**Oryza sativa Os02g0593700, Os02g0593700 protein**

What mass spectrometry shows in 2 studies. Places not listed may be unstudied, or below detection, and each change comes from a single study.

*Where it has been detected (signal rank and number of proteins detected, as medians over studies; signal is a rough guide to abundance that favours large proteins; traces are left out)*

- seed: #2400 of 6000 (1 study)
- leaf: #4700 of 7500 (1 study)

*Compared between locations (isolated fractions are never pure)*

- seed vs leaf, in Oryza sativa: 5.7x higher (n=3)